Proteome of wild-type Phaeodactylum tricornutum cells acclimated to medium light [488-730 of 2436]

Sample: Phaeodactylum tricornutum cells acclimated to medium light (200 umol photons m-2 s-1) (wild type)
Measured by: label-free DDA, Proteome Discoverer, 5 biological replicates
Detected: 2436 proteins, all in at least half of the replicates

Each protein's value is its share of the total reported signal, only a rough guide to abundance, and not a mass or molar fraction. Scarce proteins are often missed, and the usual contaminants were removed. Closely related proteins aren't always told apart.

Gene	Accession	Protein	Abundance (%)
Phatr2_13265	B5Y3F4	Magnesium chelatase	0.031
Phatr2_44216	B5Y5R2	Uncharacterized protein	0.031
Phatr2_49056	B7G9C6	Threonine synthase	0.031
Phatr2_43016	B7FQC5	Valyl-tRNA synthetase	0.031
Phatr2_29014	B7G4R3	Fructose-bisphosphate aldolase	0.031
Phatr3_J30643	B7G5S7	submitted name: Protein fucoxanthin chlorophyll a/c protein	0.031
Phatr2_51018	B7G1Y6	Large ribosomal subunit protein uL4 C-terminal domain-containing protein	0.031
Phatr2_14995	B7G6W8	Plastid division protein FtsZ	0.03
rps6	A0T0L0	Small ribosomal subunit protein bS6c	0.03
Phatr2_49202	B7G9T6	Uncharacterized protein	0.03
Phatr2_46825	B5Y3W6	Uncharacterized protein	0.03
Phatr2_12737	B7G0Q6	CSD domain-containing protein	0.03
Phatr2_11313	B7FVL0	Pentapeptide repeat-containing protein	0.03
Phatr2_49401	B7GAG9	2Fe-2S ferredoxin-type domain-containing protein	0.03
Phatr2_39057	B7G7P8	Uncharacterized protein	0.03
Phatr2_45434	B7FXN9	submitted name: Nad-dependent epimerase/dehydratase	0.03
Phatr2_36913	B5Y408	Semialdehyde dehydrogenase NAD-binding domain-containing protein	0.03
Phatr2_23871	B7GDE4	Aspartate aminotransferase	0.03
Phatr2_38130	B7G511	Uncharacterized protein	0.03
rps19	A0T0I2	Small ribosomal subunit protein uS19c	0.03
rps18	A0T0D4	Small ribosomal subunit protein bS18c	0.03
Phatr2_49339	B7GA98	Pyruvate carboxylase	0.029
Phatr2_47999	B7G5M3	Alanine--tRNA ligase	0.029
atpF2	A0T0E8	ATP synthase subunit b', chloroplastic	0.029
Phatr2_55122	B7GCE9	submitted name: Protein heat shock protein	0.029
rpl23	A0T0I0	Large ribosomal subunit protein uL23c	0.029
Phatr3_Jdraft998	B7S3S7	Uncharacterized protein	0.029
Phatr2_37835	B7G465	Uncharacterized protein	0.029
Phatr2_23281	B7GAV2	RmlD-like substrate binding domain-containing protein	0.029
Phatr2_9709	B7FRX6	Acyl carrier protein	0.029
Phatr2_34071	B7FUM9	non-specific serine/threonine protein kinase	0.029
Phatr2_11022	B7FU48	peptidylprolyl isomerase	0.029
Phatr2_45894	B7FZ26	Uncharacterized protein	0.029
Phatr2_49389	B7GAF5	C2 domain-containing protein	0.029
Phatr2_10566	B5Y5M4	Splicing factor subunit	0.029
Phatr2_49053	B7G9C2	ATP synthase subunit d, mitochondrial	0.028
Phatr2_23924	B7GDK9	Glucose-6-phosphate isomerase	0.028
Phatr2_14386	B7G503	submitted name: Protein fucoxanthin chlorophyll a/c protein	0.028
Phatr2_48657	B7G810	Uncharacterized protein	0.028
Phatr2_14696	B7G647	peptidylprolyl isomerase	0.028
Phatr2_34505	B7FV08	SAP domain-containing protein	0.028
Phatr2_49871	B7GC50	Uncharacterized protein	0.028
Phatr2_25893	B5Y5L4	submitted name: Fucoxanthin chlorophyll a/c protein, lhcf type	0.028
Phatr2_44784	B7FVM4	Uncharacterized protein	0.028
Phatr2_44955	B7FV10	submitted name: 1-hydroxy-2-methyl-2-(E)-butenyl-4-diphosphate synthase	0.028
Phatr2_44302	B7FTM6	Uncharacterized protein	0.028
Phatr2_49186	B7G9S1	t-SNARE coiled-coil homology domain-containing protein	0.028
petB	A0T0B8	Cytochrome b6	0.027
Phatr2_42307	B7GB16	Protein-synthesizing GTPase	0.027
Phatr2_20308	B7FZ68	UBC core domain-containing protein	0.027
Phatr2_34392	B7FVX2	NADH dehydrogenase [ubiquinone] 1 alpha subcomplex subunit 12	0.027
Phatr2_30246	B7GA85	Enoyl reductase (ER) domain-containing protein	0.027
Phatr2_44054	B5Y576	Uncharacterized protein	0.027
Phatr2_14915	B7G736	Ribosomal protein	0.027
Phatr2_27278	B7FYL0	submitted name: Protein fucoxanthin chlorophyll a/c protein	0.027
Phatr2_21513	B7G3Y1	Valyl-tRNA synthetase	0.027
Phatr2_232	B7FSD7	Peptidase M16C associated domain-containing protein	0.027
Phatr2_22395	B7G6Y1	submitted name: Protein fucoxanthin chlorophyll a/c protein	0.027
Phatr2_27976	B7G1G6	Phosphoenolpyruvate carboxylase	0.027
Phatr2_22006	B7G5B6	submitted name: Protein fucoxanthin chlorophyll a/c protein	0.027
Phatr2_19188	B7FUT6	Uroporphyrinogen decarboxylase	0.027
Phatr2_47918	B7G5C7	Mitochondrial glycoprotein	0.026
PHATRDRAFT_bd1704	B7S480	Complex 1 LYR protein domain-containing protein	0.026
Phatr2_18524	B5Y4R6	Threonyl-tRNA synthetase	0.026
Phatr2_15632	B7G981	Uncharacterized protein	0.026
Phatr2_26921	B7FXA2	Succinate--CoA ligase	0.026
Phatr2_42612	B7FNX7	Uncharacterized protein	0.026
Phatr2_14442	B7G502	submitted name: Protein fucoxanthin chlorophyll a/c protein	0.026
Phatr2_30572	B7GBQ6	Seryl-tRNA synthetase	0.026
Phatr2_50259	B7GDH3	60S ribosomal protein L23	0.026
Phatr2_44804	B7FVP9	t-SNARE coiled-coil homology domain-containing protein	0.026
Phatr2_50175	B7GD72	Uncharacterized protein	0.025
Phatr2_20143	B7FYK0	submitted name: Long chain acyl-coa synthetase	0.025
Phatr2_30471	B7GB47	Methylenetetrahydrofolate reductase (NAD(P)H)	0.025
Phatr2_33463	B5Y5C8	submitted name: Short-chain alcohol dehydrogenase with NAD or NADP as acceptor	0.025
Phatr2_10208	B5Y5F0	Phosphoribulokinase	0.025
Phatr2_35556	B7FZR5	Nucleoprotein TPR/MLP1 domain-containing protein	0.025
rps8	A0T0J2	Small ribosomal subunit protein uS8c	0.025
Phatr2_23552	B7GC36	Proton-translocating NAD(P)(+) transhydrogenase	0.025
Phatr2_12355	B7FZM4	Large ribosomal subunit protein bL12 C-terminal domain-containing protein	0.025
Phatr2_44139	B5Y5H1	C2H2-type domain-containing protein	0.025
Phatr2_31160	B7GDZ3	Uncharacterized protein	0.025
Phatr2_18793	B5Y5R0	Heat shock protein 90	0.025
Phatr2_45547	B7FY21	Uncharacterized protein	0.025
Phatr2_31906	B7FPN7	submitted name: Aldehyde dehydrogenase	0.025
Phatr2_32285	B7FQR1	Large ribosomal subunit protein mL54	0.024
Phatr2_19805	B7FXB1	Band 7 domain-containing protein	0.024
Phatr2_44585	B7FUK7	Peptidyl-prolyl cis-trans isomerase	0.024
Phatr2_34422	B7FW01	TauD/TfdA-like domain-containing protein	0.024
Phatr2_49114	B7G9J0	CCT-beta	0.024
Phatr2_13791	B7G276	Transcriptional regulatory protein	0.024
Phatr2_46711	B5Y3J5	Secreted protein	0.024
Phatr2_45230	B7FWX2	Protein-serine/threonine phosphatase	0.024
Phatr2_44192	B5Y5M8	Uncharacterized protein	0.024
Phatr2_9197	B7FP31	Nucleolar protein 10	0.024
Phatr2_54511	B7FZV8	Coatomer subunit beta	0.024
Phatr2_36125	B7G0G5	Uncharacterized protein	0.023
Phatr2_49866	B7GC45	Uncharacterized protein	0.023
Phatr2_17043	B7GEF1	ABC transporter domain-containing protein	0.023
Phatr2_42957	B7FQ53	Uncharacterized protein	0.023
Phatr2_44486	B7FUA2	Peptidase M50 domain-containing protein	0.023
Phatr2_25856	B5Y5I5	Clp R domain-containing protein	0.023
Phatr2_46612	B7G1V3	Mitochondrial carrier protein	0.023
Phatr2_52648	B7GCM0	submitted name: 3-oxoacyl-[acyl-carrier-protein] synthase	0.023
Phatr2_12583	B7G0L6	Superoxide dismutase	0.023
Phatr2_34526	B7FV31	Argininosuccinate lyase	0.023
Phatr2_8670	B7FPG9	oligopeptidase A	0.023
Phatr2_35839	B7FZE3	C3H1-type domain-containing protein	0.023
Phatr2_50804	B7FUG8	submitted name: Glycolate oxidase	0.023
Phatr2_44510	B7FUC9	Gfo/Idh/MocA-like oxidoreductase N-terminal domain-containing protein	0.023
Phatr2_41511	B7GEF0	Elongation factor P	0.022
Phatr2_54092	B7FSA6	submitted name: Chromatin remodeling-related protein	0.022
rpl16	A0T0I6	Large ribosomal subunit protein uL16c	0.022
Phatr2_24783	B7FQ15	Prefoldin subunit 6	0.022
Phatr2_14827	B7G6J6	Rab GDP dissociation inhibitor	0.022
Phatr2_45848	B7FYW7	Uncharacterized protein	0.022
Phatr3_J47223	B7G2W9	Uncharacterized protein	0.022
Phatr2_44618	B7FUP6	2-isopropylmalate synthase	0.022
Phatr2_20608	B7G0I4	Polynucleotide phosphorylase 1	0.022
Phatr2_28202	B5Y3Q6	Proteasome subunit alpha type	0.022
Phatr2_37341	B7G2T9	submitted name: Carboxy-lyase	0.022
Phatr2_17862	B7FQS8	RNA helicase	0.022
Phatr2_48921	B7G8V8	Uncharacterized protein	0.022
Phatr3_J19000	B7FU89	submitted name: Farnesyltranstransferase	0.022
Phatr2_46429	B7G166	Transcription initiation factor IIF subunit beta	0.022
Phatr2_43551	B7FSL9	Adaptor protein ClpS core domain-containing protein	0.022
Phatr2_25417	B7FSX7	GDP-mannose 4,6-dehydratase	0.021
Phatr2_44382	B7FTX1	ATP-dependent Clp protease proteolytic subunit	0.021
Phatr3_EG01066	B7FXT5	t-SNARE coiled-coil homology domain-containing protein	0.021
Phatr2_54365	B7FWW7	STI1 domain-containing protein	0.021
Phatr2_48573	B7G7Q5	Uncharacterized protein	0.021
Phatr2_12799	B7G0J8	Prohibitin	0.021
Phatr2_36597	B7G1T3	Cell division cycle protein 48	0.021
Phatr2_21535	B7G312	Uncharacterized protein	0.021
Phatr2_52316	B7G5H9	Aspartokinase	0.021
Phatr2_13424	B5Y3P1	Molecular chaperone DnaJ	0.021
rpl33	A0T0D5	Large ribosomal subunit protein bL33c	0.021
Phatr2_11014	B7FTR6	Acyl-coenzyme A dehydrogenase	0.021
Phatr2_14242	B7G4U8	submitted name: Protein fucoxanthin chlorophyll a/c protein	0.021
Phatr2_45016	B7FVA7	Mitochondrial carrier protein	0.021
Phatr2_54027	B7FQE0	submitted name: Protein fucoxanthin chlorophyll a/c protein	0.021
Phatr2_47412	B7G3A5	Helicase ATP-binding domain-containing protein	0.021
Phatr2_34096	B7FUQ4	Uncharacterized protein	0.021
Phatr2_48726	B7G858	Uncharacterized protein	0.02
Phatr2_47701	B7G4L2	PDZ domain-containing protein	0.02
Phatr2_18893	B7FTU0	Enoyl reductase (ER) domain-containing protein	0.02
Phatr2_43716	B7FT77	Uncharacterized protein	0.02
Phatr2_14387	B7G512	ATP-dependent Clp protease proteolytic subunit	0.02
Phatr2_52655	B7GCT6	Glutamyl-tRNA synthetase	0.02
Phatr2_31768	B7FPA4	Elongation factor Ts, mitochondrial	0.02
Phatr2_32272	B7FQP9	Uncharacterized protein	0.02
Phatr2_26934	B7FXB5	6-phosphogluconate dehydrogenase, decarboxylating	0.02
Phatr2_43896	B5Y4P7	Adaptor protein ClpS core domain-containing protein	0.02
Phatr2_33493	B5Y5F7	Threonyl-tRNA synthetase	0.02
Phatr2_42654	B7FP26	Uncharacterized protein	0.02
Phatr2_48315	B7G6Q2	Uncharacterized protein	0.02
Phatr2_44942	B7FW69	TOG domain-containing protein	0.02
Phatr2_23717	B7GCT8	Ferredoxin--NADP(+) reductase	0.02
Phatr2_42015	B7G0K7	Succinate--CoA ligase	0.02
Phatr2_43840	B5Y4I0	Ribosomal protein eL8/eL30/eS12/Gadd45 domain-containing protein	0.019
Phatr2_46522	B7G1I2	Uncharacterized protein	0.019
Phatr2_35378	B7FYC4	Uncharacterized protein	0.019
Phatr2_45811	B7FYR7	CRAL-TRIO domain-containing protein	0.019
Phatr2_22388	B7G6X0	submitted name: Peroxiredoxin	0.019
Phatr2_29340	B7G630	Ubiquitin carboxyl-terminal hydrolase	0.019
Phatr3_EG02513	B7G4G4	Casein kinase I	0.019
Phatr2_49673	B7GBE6	Uncharacterized protein	0.019
Phatr2_21181	B5Y453	Dihydropteridine reductase	0.019
Phatr2_31140	B7GDY3	Prefoldin subunit 4	0.019
Phatr2_24474	B7FP06	Proteasome subunit alpha type	0.019
Phatr2_3969	B7FR48	acetylglutamate kinase	0.019
Phatr2_39526	B7G8W6	Eukaryotic translation initiation factor 3 subunit I	0.019
Phatr2_35590	B7FYP7	Uncharacterized protein	0.018
PHATRDRAFT_bd920	B7S475	RNA helicase	0.018
Phatr2_26975	B7FXH3	Eukaryotic translation initiation factor 3 subunit B	0.018
rpl27	A0T0G4	Large ribosomal subunit protein bL27c	0.018
Phatr2_36662	B5Y3B4	Uncharacterized protein	0.018
Phatr2_54015	B7FQ66	Serine hydroxymethyltransferase	0.018
Phatr2_522	B7G7V4	PCI domain-containing protein	0.018
Phatr2_48338	B7G6S7	Uncharacterized protein	0.018
Phatr2_49764	B7GBT9	Uncharacterized protein	0.018
Phatr2_51691	B7FUL2	Proteasome endopeptidase complex	0.018
Phatr2_50545	B7GEG0	Rieske domain-containing protein	0.017
Phatr2_47373	B7G350	Uncharacterized protein	0.017
Phatr2_55209	B7GEB5	Acetyl-CoA carboxylase	0.017
Phatr2_40068	B7GAE0	Uncharacterized protein	0.017
Phatr2_46790	B5Y3S8	Small ribosomal subunit protein mS29	0.017
Phatr2_51134	B7G704	Clp R domain-containing protein	0.017
Phatr2_54558	B7G0V1	submitted name: TRD3	0.017
Phatr2_49212	B7G9U8	Uncharacterized protein	0.017
Phatr2_45764	B7FZQ7	Histone acetyltransferase	0.017
Phatr2_47804	B7G4Z0	60S ribosomal protein L37a	0.017
Phatr2_43041	B7FQF2	RRM domain-containing protein	0.017
Phatr2_47306	B7G3X6	Thioredoxin domain-containing protein	0.017
Phatr2_49167	B7G9Q1	Glutathione reductase	0.017
Phatr2_34493	B7FW70	Tr-type G domain-containing protein	0.017
Phatr2_16073	B7GBF9	ATP-dependent RNA helicase	0.017
Phatr2_2097	B7FZS6	RNA helicase	0.017
Phatr2_25127	B7FR80	Nucleoside diphosphate kinase	0.017
Phatr2_29758	B7G824	Aminopeptidase	0.017
Phatr2_9200	B7FP88	Protein kinase domain-containing protein	0.017
Phatr2_41541	B7GEH5	Uncharacterized protein	0.017
Phatr2_50964	B7G117	submitted name: O-acetylhomoserine	0.017
Phatr2_40956	B7GCW2	CCT-theta	0.017
Phatr2_21201	B5Y493	submitted name: UDP-sulfoquinovose synthase, plastid	0.017
rpl31	A0T0K3	Large ribosomal subunit protein bL31c	0.016
Phatr2_43233	B7FR28	Limiting CO2-inducible protein B/C beta carbonyic anhydrase domain-containing protein	0.016
Phatr2_30436	B7GAY9	Coatomer subunit delta	0.016
Phatr2_23429	B7GBN9	5-aminoimidazole-4-carboxamide ribonucleotide formyltransferase	0.016
Phatr2_8185	B7FV96	60S ribosomal protein L44	0.016
Phatr2_46212	B7G0G8	Leucine-rich repeat-containing N-terminal plant-type domain-containing protein	0.016
Phatr2_43133	B7FQR3	J domain-containing protein	0.016
Phatr2_43658	B7FT11	Uncharacterized protein	0.016
Phatr2_46792	B5Y3T0	Uncharacterized protein	0.016
Phatr2_42434	B7FR99	AAA+ ATPase domain-containing protein	0.016
Phatr2_23257	B7GAS4	submitted name: Protein fucoxanthin chl a/c protein	0.016
Phatr2_47403	B7G395	Uncharacterized protein	0.016
Phatr2_22713	B7G8A9	Uncharacterized protein	0.016
Phatr2_1143	B7G7H8	submitted name: 3R-hydroxyacyl-[acyl carrier protein] dehydrase	0.016
Phatr2_35819	B7FZC3	Glutathione reductase	0.016
Phatr2_49154	B7G9N8	STI1 domain-containing protein	0.016
Phatr2_47067	B7G2B9	5'-phosphoribosylglycinamide transformylase	0.016
Phatr2_19761	B7FX58	Diadenosine tetraphosphate synthetase	0.016
Phatr2_50516	B7GEC5	Cation/H+ exchanger transmembrane domain-containing protein	0.016
Phatr2_42361	B7GDG0	Plastid division protein FtsZ	0.016
Phatr2_54222	B7FTP5	submitted name: Ornithine cyclodeaminase	0.016
Phatr2_11088	B7FUC3	Leucyl-tRNA synthetase	0.015
Phatr2_32198	B7FQH5	Transmembrane protein	0.015
Phatr2_54731	B7G384	submitted name: Ascorbate peroxidase	0.015
Phatr2_25932	B5Y5R5	submitted name: Short chain acyl-coenzyme A dehydrogenase	0.015
Phatr2_45813	B7FYR9	Plastid lipid-associated protein/fibrillin conserved domain-containing protein	0.015
Phatr2_5685	B7GCR3	Proteasome subunit alpha type	0.015
Phatr3_EG02599	B7FT97	Clu domain-containing protein	0.015
Phatr2_45590	B7FY70	Uncharacterized protein	0.015
Phatr2_32976	B7FT62	Uncharacterized protein	0.015
Phatr2_47492	B7G3J4	Ancillary SecYEG translocon subunit/Cell division coordinator CpoB TPR domain-containing protein	0.015
Phatr2_40200	B7GAR9	G domain-containing protein	0.015
Phatr2_17086	B7GEI2	Phosphoglycerate mutase	0.015
Phatr2_42882	B7FPW8	Uncharacterized protein	0.015
Phatr2_47215	B7G2V7	Uncharacterized protein	0.015
Phatr2_5668	B7G5J3	Peptidylprolyl isomerase	0.015
Phatr2_18087	B7FS29	Adenylosuccinate lyase	0.015
Phatr2_28222	B5Y3S6	Transaldolase	0.015